**COL6A6 collagen, type VI, alpha 6, Equus caballus**

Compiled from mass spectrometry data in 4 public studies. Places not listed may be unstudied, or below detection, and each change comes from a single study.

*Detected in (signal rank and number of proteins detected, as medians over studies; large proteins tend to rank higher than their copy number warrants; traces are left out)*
- right ventricle — #430 of 4600 (1 study)
- right atrium — #930 of 3900 (2 studies, 540 to 1300)
- left ventricle — #1200 of 3600 (2 studies, 650 to 1700)
- left atrium — #1200 of 3100 (3 studies, 480 to 1200)
- superficial digital flexor tendon — #2700 of 4600 (1 study)